# IQGAP1 IQ motif containing GTPase activating protein 1 in Felis catus

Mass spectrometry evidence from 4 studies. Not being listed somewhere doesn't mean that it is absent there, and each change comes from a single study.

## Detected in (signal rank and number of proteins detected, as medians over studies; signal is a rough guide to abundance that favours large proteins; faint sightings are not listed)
renal medulla; #48 of 2400 (1 study)
renal cortex; #51 of 2600 (1 study)
oocytes; #630 of 3200 (1 study)
connective tissue; #720 of 1800 (1 study)
blood serum; #820 of 1600 (1 study)